Xenopus tropicalis Peroxiredoxin-1 (prdx1)

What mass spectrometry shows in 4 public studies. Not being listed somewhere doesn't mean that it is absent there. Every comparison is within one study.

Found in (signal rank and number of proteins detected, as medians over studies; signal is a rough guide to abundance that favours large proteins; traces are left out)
toe tip | rank 57 of 2300 (1 study)
toe tip with claw | rank 83 of 2100 (1 study)
back skin | rank 95 of 2100 (1 study)
stratum corneum | rank 36 of 290 (1 study)
embryo | rank 180 of 1900 (1 study)

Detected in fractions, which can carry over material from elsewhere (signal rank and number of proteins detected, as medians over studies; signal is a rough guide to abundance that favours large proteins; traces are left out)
skin, stratum corneum | rank 97 of 1200 (1 study)